# Os06g0611900 (Os06g0611900 protein), Oryza sativa [A0A0P0WYZ5]

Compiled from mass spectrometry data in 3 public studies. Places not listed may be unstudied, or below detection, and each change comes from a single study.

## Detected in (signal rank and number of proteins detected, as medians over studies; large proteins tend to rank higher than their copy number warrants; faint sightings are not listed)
seedling	no. 100 of 4200 (1 study)
shoot (Oryza sativa with Rhizoctonia solani)	no. 380 of 4300 (1 study)
shoot	no. 410 of 4300 (1 study)
leaf (Oryza sativa with Schizotetranychus oryzae)	no. 160 of 510 (1 study)

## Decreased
leaves of greenhouse-grown Oryza sativa cv. Nipponbare plants | Schizotetranychus oryzae infestation vs control | 1.6-fold (n=3)